Rattus norvegicus Ypel5, Protein yippee-like

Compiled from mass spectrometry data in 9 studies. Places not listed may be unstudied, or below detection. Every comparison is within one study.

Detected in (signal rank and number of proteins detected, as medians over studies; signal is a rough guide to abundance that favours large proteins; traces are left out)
kidney tubules; no. 3400 of 5900 (1 study)
frontal cortex; no. 3200 of 4800 (1 study)
cardiomyocytes; no. 3500 of 5500 (1 study)
cultured neuronal cells; no. 3800 of 6300 (1 study)
bone marrow mesenchymal stromal cells; no. 4400 of 7300 (1 study)
primitive heart tube; no. 4600 of 7100 (1 study)
heart primordium; no. 4800 of 7200 (1 study)

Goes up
3 days of differentiation vs undifferentiated myoblasts — membrane-enriched fraction of rat L6 myoblast cell line differentiated into myotubes — 1.4-fold (n=3)
7-day myotubes vs undifferentiated myoblasts — membrane-enriched fraction of rat L6 myoblast cell line differentiated into myotubes — 1.5-fold (n=3)

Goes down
thapsigargin 200 nM (16 h) vs untreated — rat INS-1E insulinoma cells — 1.5-fold (n=2)
thapsigargin 200 nM (24 h) vs untreated — rat INS-1E insulinoma cells — 1.3-fold (n=2)

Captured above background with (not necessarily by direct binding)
AKAP2 immunoprecipitation vs control IgG — anti-AKAP2 immunoprecipitations from primary rat cardiac fibroblasts — quantified only in AKAP2 IP (n=3)